== Igkv4-72, Immunoglobulin kappa chain variable 4-72, Mus musculus ==

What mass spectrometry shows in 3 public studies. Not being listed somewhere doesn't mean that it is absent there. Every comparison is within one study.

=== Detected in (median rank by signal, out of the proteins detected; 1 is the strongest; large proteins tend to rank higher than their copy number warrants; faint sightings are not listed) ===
blood plasma | no. 340 of 960 (3 studies, 160 to 350)
bloodstream-form parasites (Trypanosoma brucei brucei with Mus musculus) | no. 2200 of 5300 (1 study)

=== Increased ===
12 days after Trypanosoma brucei brucei infection vs before infection, in control Black mice [blood plasma of C57BL/6 (Black) mice]: 14-fold (n=3)
12 days after Trypanosoma brucei brucei infection vs before infection, in haptoglobin-knockout mice [blood plasma of haptoglobin-knockout mice]: 24-fold (n=3)

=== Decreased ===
5 days after Trypanosoma brucei brucei infection vs before infection, in haptoglobin-knockout mice [blood plasma of haptoglobin-knockout mice]: 1.9-fold (n=4)